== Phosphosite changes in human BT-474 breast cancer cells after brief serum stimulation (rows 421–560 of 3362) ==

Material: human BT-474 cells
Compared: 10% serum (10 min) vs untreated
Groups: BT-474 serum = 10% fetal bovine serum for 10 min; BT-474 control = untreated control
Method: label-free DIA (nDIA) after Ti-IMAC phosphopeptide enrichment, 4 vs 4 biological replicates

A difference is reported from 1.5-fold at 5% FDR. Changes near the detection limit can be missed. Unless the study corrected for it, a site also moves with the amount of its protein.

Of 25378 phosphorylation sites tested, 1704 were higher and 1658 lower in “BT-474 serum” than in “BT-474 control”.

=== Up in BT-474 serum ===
Gene,Site,Protein id,Description,Fold change,Same direction in,q
MYCBP2,S2687,O75592,E3 ubiquitin-protein ligase MYCBP2,20x,4/4,0.001
NKTR,S467,P30414,NK-tumor recognition protein,20x,4/4,0.02
MAP4K2,S387,Q12851,Mitogen-activated protein kinase kinase kinase kinase 2,20x,4/4,0.02
HNRNPCL1,T25,O60812,Heterogeneous nuclear ribonucleoprotein C-like 1,20x,4/4,0.005
HUWE1,T2995,Q7Z6Z7,E3 ubiquitin-protein ligase HUWE1,20x,4/4,0.004
GTF2I,S515,P78347,General transcription factor II-I,19x,4/4,0.02
CRTC2,Y488,Q53ET0,CREB-regulated transcription coactivator 2,19x,4/4,0.01
PRAG1,S263,Q86YV5,Inactive tyrosine-protein kinase PRAG1,19x,4/4,0.04
TOP2B,S1452,Q02880,DNA topoisomerase 2-beta,19x,4/4,0.006
ZFYVE26,S1762,Q68DK2,Zinc finger FYVE domain-containing protein 26,18x,4/4,0.0008
MAP7D1,S41,Q3KQU3,MAP7 domain-containing protein 1,18x,4/4,0.01
FLNA,S1734,P21333,Filamin-A,18x,4/4,0.006
OSR2,S140,Q8N2R0,Protein odd-skipped-related 2,18x,4/4,0.02
RBBP5,T252,Q15291,Retinoblastoma-binding protein 5,18x,4/4,0.04
PHF2,S1056,O75151,Lysine-specific demethylase PHF2,18x,4/4,0.03
RPS6KA5,S381,O75582,Ribosomal protein S6 kinase alpha-5,18x,4/4,0.008
MED17,S10,Q9NVC6,Mediator of RNA polymerase II transcription subunit 17,17x,4/4,0.0004
YBX2,S74,Q9Y2T7,Y-box-binding protein 2,17x,4/4,0.01
RBM26,S89,Q5T8P6,RNA-binding protein 26,17x,4/4,0.01
KDM3B,T1307,Q7LBC6,Lysine-specific demethylase 3B,17x,4/4,0.03
GRIPAP1,S747,Q4V328,GRIP1-associated protein 1,17x,4/4,0.01
CRTC2,S86,Q53ET0,CREB-regulated transcription coactivator 2,17x,4/4,0.04
EIF5A,S44,P63241,Eukaryotic translation initiation factor 5A-1,17x,4/4,0.05
PPP1R13L,S203,Q8WUF5,RelA-associated inhibitor,17x,4/4,0.05
NHSL1,T1392,Q5SYE7,NHS-like protein 1,17x,4/4,8e-05
CCSER2,S133,Q9H7U1,Serine-rich coiled-coil domain-containing protein 2,17x,4/4,0.02
HIVEP2,S873,P31629,Transcription factor HIVEP2,17x,4/4,0.006
VCL,S288,P18206,Vinculin,17x,4/4,0.04
TNRC6C,T1920,Q9HCJ0,Trinucleotide repeat-containing gene 6C protein,17x,4/4,0.04
PITPNM2,S1298,Q9BZ72,Membrane-associated phosphatidylinositol transfer protein 2,16x,4/4,0.01
HIVEP1,S687,P15822,Zinc finger protein 40,16x,4/4,0.05
SSH2,S1070,Q76I76,Protein phosphatase Slingshot homolog 2,16x,4/4,0.02
IRF2,S271,P14316,Interferon regulatory factor 2,16x,4/4,0.03
YJU2B,S300,P13994,Probable splicing factor YJU2B,16x,4/4,0.004
CUX1,S1215,P39880,Homeobox protein cut-like 1,16x,4/4,3e-05
RECQL4,S27,O94761,ATP-dependent DNA helicase Q4,16x,4/4,0.0006
RPS6KC1,S583,Q96S38,Ribosomal protein S6 kinase delta-1,16x,4/4,0.01
CENPT,S160,Q96BT3,Centromere protein T,16x,4/4,0.0004
BCL2L11,S104,O43521,Bcl-2-like protein 11,15x,4/4,0.001
MAP4,S99,P27816,Microtubule-associated protein 4,15x,4/4,0.04
CRACD,S133,Q6ZU35,Capping protein-inhibiting regulator of actin dynamics,15x,4/4,0.004
SMARCC1,T553,Q92922,SWI/SNF complex subunit SMARCC1,15x,4/4,0.01
PGR,S294,P06401,Progesterone receptor,15x,4/4,0.004
CEP68,S349,Q76N32,Centrosomal protein of 68 kDa,15x,4/4,0.0002
TWF1,T174,Q12792,Twinfilin-1,15x,4/4,0.002
SETD1A,S1169,O15047,Histone-lysine N-methyltransferase SETD1A,15x,4/4,0.002
TNS1,T1209,Q9HBL0,Tensin-1,15x,4/4,0.02
PRKD2,Y717,Q9BZL6,Serine/threonine-protein kinase D2,15x,4/4,0.008
CASKIN2,S1135,Q8WXE0,Caskin-2,15x,4/4,0.01
KAT7,S50,O95251,Histone acetyltransferase KAT7,15x,4/4,7e-05
XRCC1,Y211,P18887,DNA repair protein XRCC1,15x,4/4,0.04
RBBP8NL,T380,Q8NC74,RBBP8 N-terminal-like protein,14x,4/4,0.02
ZNF652,S88,Q9Y2D9,Zinc finger protein 652,14x,4/4,0.001
TP53BP1,T1638,Q12888,TP53-binding protein 1,14x,4/4,0.04
SOWAHB,Y735,A6NEL2,Ankyrin repeat domain-containing protein SOWAHB,14x,4/4,0.04
RAI1,S1064,Q7Z5J4,Retinoic acid-induced protein 1,14x,4/4,0.0005
BRD2,S608,P25440,Bromodomain-containing protein 2,14x,4/4,0.04
MTUS2,S1340,Q5JR59,Microtubule-associated tumor suppressor candidate 2,14x,4/4,0.05
ASXL2,S571,Q76L83,Putative Polycomb group protein ASXL2,14x,4/4,0.009
RELCH,S56,Q9P260,RAB11-binding protein RELCH,14x,4/4,0.03
ZFPM1,T60,Q8IX07,Zinc finger protein ZFPM1,14x,4/4,0.02
CIC,S1855,Q96RK0,Protein capicua homolog,14x,4/4,0.02
MKNK1,T385,Q9BUB5,MAP kinase-interacting serine/threonine-protein kinase 1,14x,4/4,0.0005
TPR,S1660,P12270,Nucleoprotein TPR,14x,4/4,0.006
L3MBTL2,S85,Q969R5,Lethal(3)malignant brain tumor-like protein 2,14x,4/4,0.007
PLEKHD1,Y488,A6NEE1,Pleckstrin homology domain-containing family D member 1,14x,4/4,0.01
KDM6B,T637,O15054,Lysine-specific demethylase 6B,14x,4/4,0.002
KCNMA1,S978,Q12791,Calcium-activated potassium channel subunit alpha-1,14x,4/4,0.01
ZC3H14,S579,Q6PJT7,Zinc finger CCCH domain-containing protein 14,14x,4/4,0.04
BTRC,S292,Q9Y297,F-box/WD repeat-containing protein 1A,13x,4/4,0.01

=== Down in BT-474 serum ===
Gene,Site,Accession,Name,Fold change,Same direction in,q
PPP1CA,S325,P62136,Serine/threonine-protein phosphatase PP1-alpha catalytic subunit,15x,4/4,0.002
MARK2,S722,Q7KZI7,Serine/threonine-protein kinase MARK2,15x,4/4,0.01
ARPC4,T4,P59998,Actin-related protein 2/3 complex subunit 4,15x,4/4,0.03
NEK1,S414,Q96PY6,Serine/threonine-protein kinase Nek1,15x,4/4,0.01
FUBP3,T76,Q96I24,Far upstream element-binding protein 3,15x,4/4,0.03
BBX,T707,Q8WY36,HMG box transcription factor BBX,15x,4/4,0.001
MAP3K2,S159,Q9Y2U5,Mitogen-activated protein kinase kinase kinase 2,15x,4/4,0.0004
LRCH4,S506,O75427,Leucine-rich repeat and calponin homology domain-containing protein 4,15x,4/4,0.0003
DIP2A,S162,Q14689,Disco-interacting protein 2 homolog A,15x,4/4,0.001
HIRIP3,S500,Q9BW71,HIRA-interacting protein 3,14x,4/4,0.03
SRFBP1,S367,Q8NEF9,Serum response factor-binding protein 1,14x,4/4,0.01
CAMSAP2,S439,Q08AD1,Calmodulin-regulated spectrin-associated protein 2,14x,4/4,0.007
FHOD1,S486,Q9Y613,FH1/FH2 domain-containing protein 1,14x,4/4,0.0008
SF1,S89,Q15637,Splicing factor 1,14x,4/4,0.007
MICAL3,S870,Q7RTP6,[F-actin]-monooxygenase MICAL3,14x,4/4,0.02
KATNIP,S185,O60303,Katanin-interacting protein,14x,4/4,0.02
PDE4D,S174,Q08499,"3',5'-cyclic-AMP phosphodiesterase 4D",14x,4/4,0.005
MARK2,S517,Q7KZI7,Serine/threonine-protein kinase MARK2,14x,4/4,0.01
ARID5B,S653,Q14865,AT-rich interactive domain-containing protein 5B,14x,4/4,0.01
PDZD2,S1499,O15018,PDZ domain-containing protein 2,14x,4/4,0.01
SASH1,S285,O94885,SAM and SH3 domain-containing protein 1,14x,4/4,0.02
PTPN12,S449,Q05209,Tyrosine-protein phosphatase non-receptor type 12,14x,4/4,0.0004
VCPIP1,T23,Q96JH7,Deubiquitinating protein VCPIP1,14x,4/4,0.006
SMG6,T353,Q86US8,Telomerase-binding protein EST1A,14x,4/4,0.03
FBXO41,S478,Q8TF61,F-box only protein 41,13x,4/4,0.02
SYNM,S429,O15061,Synemin,13x,4/4,0.03
ZBED6,Y145,P86452,Zinc finger BED domain-containing protein 6,13x,4/4,0.04
CHD6,S2680,Q8TD26,Chromodomain-helicase-DNA-binding protein 6,13x,4/4,0.002
PIEZO1,S1396,Q92508,Piezo-type mechanosensitive ion channel component 1,13x,4/4,0.05
TC2N,S181,Q8N9U0,Tandem C2 domains nuclear protein,13x,4/4,0.03
JMJD1C,S1029,Q15652,Probable JmjC domain-containing histone demethylation protein 2C,13x,4/4,0.01
GDAP1,S346,Q8TB36,Ganglioside-induced differentiation-associated protein 1,13x,4/4,0.03
MLH3,S753,Q9UHC1,DNA mismatch repair protein Mlh3,13x,4/4,0.006
DEK,S71,P35659,Protein DEK,13x,4/4,0.04
SEMA4B,S813,Q9NPR2,Semaphorin-4B,13x,4/4,0.005
PDLIM7,S111,Q9NR12,PDZ and LIM domain protein 7,13x,4/4,0.01
LUZP1,S440,Q86V48,Leucine zipper protein 1,13x,4/4,0.02
DNAJC25,T356,Q9H1X3,DnaJ homolog subfamily C member 25,13x,4/4,0.0009
ZNF609,S433,O15014,Zinc finger protein 609,13x,4/4,0.0002
SYNJ1,S1551,O43426,Synaptojanin-1,13x,4/4,0.04
LARP7,S299,Q4G0J3,La-related protein 7,13x,4/4,0.01
PABIR1,S35,Q96E09,PPP2R1A-PPP2R2A-interacting phosphatase regulator 1,13x,4/4,0.001
N4BP2,S832,Q86UW6,NEDD4-binding protein 2,13x,4/4,0.005
STC2,S250,O76061,Stanniocalcin-2,12x,4/4,0.04
HYCC2,S444,Q8IXS8,Hyccin 2,12x,4/4,0.03
DIP2B,S178,Q9P265,Disco-interacting protein 2 homolog B,12x,4/4,0.007
FOXO4,T229,P98177,Forkhead box protein O4,12x,4/4,0.01
MINK1,S749,Q8N4C8,Misshapen-like kinase 1,12x,4/4,0.02
SHANK2,T746,Q9UPX8,SH3 and multiple ankyrin repeat domains protein 2,12x,4/4,0.04
FAM110B,S131,Q8TC76,Protein FAM110B,12x,4/4,0.05
PTPN21,S660,Q16825,Tyrosine-protein phosphatase non-receptor type 21,12x,4/4,0.03
PPFIA3,S737,O75145,Liprin-alpha-3,12x,4/4,0.001
MCM9,S934,Q9NXL9,DNA helicase MCM9,12x,4/4,0.03
KIAA0232,S1191,Q92628,Uncharacterized protein KIAA0232,12x,4/4,0.002
AMMECR1,S16,Q9Y4X0,Nuclear protein AMMECR1,12x,4/4,0.02
NDC80,S77,O14777,Kinetochore protein NDC80 homolog,12x,4/4,0.02
CRACDL,S808,Q6NV74,CRACD-like protein,12x,4/4,0.01
OPHN1,S652,O60890,Oligophrenin-1,12x,4/4,0.04
BCAS1,T150,O75363,Breast carcinoma-amplified sequence 1,12x,4/4,0.004
SIPA1L1,S1116,O43166,Signal-induced proliferation-associated 1-like protein 1,11x,4/4,0.001
CUX1,T905,P39880,Homeobox protein cut-like 1,11x,4/4,0.02
EXPH5,S876,Q8NEV8,Exophilin-5,11x,4/4,5e-05
CHAMP1,S615,Q96JM3,Chromosome alignment-maintaining phosphoprotein 1,11x,4/4,0.03
INTS9,S564,Q9NV88,Integrator complex subunit 9,11x,4/4,0.03
PHF6,S155,Q8IWS0,PHD finger protein 6,11x,4/4,0.03
OTUD7B,S745,Q6GQQ9,OTU domain-containing protein 7B,11x,4/4,0.01
SAV1,S36,Q9H4B6,Protein salvador homolog 1,11x,4/4,0.0009
CYB5R3,T35,P00387,NADH-cytochrome b5 reductase 3,11x,4/4,0.01
AHNAK,S1802,Q09666,Neuroblast differentiation-associated protein AHNAK,11x,4/4,0.001
SPAG9,S1241,O60271,C-Jun-amino-terminal kinase-interacting protein 4,11x,4/4,0.04